**Os11g0658800 – Os11g0658800 protein, Oryza sativa**

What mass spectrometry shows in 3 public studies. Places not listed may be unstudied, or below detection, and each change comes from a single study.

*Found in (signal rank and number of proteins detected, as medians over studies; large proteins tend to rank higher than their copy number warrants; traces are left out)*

seedling	rank 1700 of 4200 (1 study)
leaf	rank 3100 of 7700 (2 studies, 1700 to 4400)

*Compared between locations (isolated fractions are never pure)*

Oryza sativa; seed vs leaf: 6.6x lower (n=3)